Mmaa – Metabolism of cobalamin associated A, Rattus norvegicus

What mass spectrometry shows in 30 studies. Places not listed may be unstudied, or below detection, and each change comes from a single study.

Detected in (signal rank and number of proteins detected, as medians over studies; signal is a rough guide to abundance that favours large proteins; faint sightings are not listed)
• kidney tubules [#1500 of 5900 (1 study)]
• right ventricle [#1700 of 5300 (1 study)]
• glomerulus [#1900 of 6200 (1 study)]
• left ventricle [#1800 of 5400 (1 study)]
• medial prefrontal cortex [#1800 of 4500 (1 study)]
• nucleus accumbens [#2200 of 5900 (2 studies, 2000 to 2500)]
• heart [#2000 of 4600 (5 studies, 1700 to 2400)]
• frontal cortex [#2300 of 5800 (2 studies, 2300 to 2400)]
• right atrium [#2400 of 5700 (1 study)]
• left atrium [#2400 of 5600 (1 study)]
• spinal cord [#2700 of 6900 (2 studies, 960 to 4400)]
• heart left ventricle [#1900 of 3300 (4 studies, 1400 to 1900)]
• liver [#2000 of 3700 (7 studies, 1400 to 2500)]
• brain [#2600 of 6100 (2 studies, 2500 to 2700)]
• kidney [#3300 of 7600 (2 studies, 3000 to 3600)]
• atrial cardiomyocytes [#2700 of 4400 (1 study)]
• INS-1E cells [#4800 of 10000 (1 study)]
• hippocampus [#4300 of 8000 (3 studies, 1400 to 4600)]
• cardiomyocytes [#3600 of 5500 (1 study)]

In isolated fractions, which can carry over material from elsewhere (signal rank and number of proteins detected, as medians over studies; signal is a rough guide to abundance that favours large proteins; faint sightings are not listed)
• frontal cortex, synaptosomes [#1800 of 6700 (1 study)]
• INS-1E cells, membranes [#2500 of 9300 (1 study)]

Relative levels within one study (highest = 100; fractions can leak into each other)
• right ventricle 100, left ventricle 86, right atrium 49, left atrium 47
• fractions of INS-1E cells: membranes 100, whole 36, nucleus 22

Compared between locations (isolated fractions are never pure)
• membrane fraction vs total lysate, in Rattus norvegicus INS-1E cells: 2.2-fold higher (n=3)
• nucleus vs total lysate, in Rattus norvegicus INS-1E cells: 1.6-fold lower (n=3)
• left atrium vs left ventricle, in heart tissue of rats: 1.8-fold lower (n=3)
• right atrium vs right ventricle, in heart tissue of rats: 2-fold lower (n=3)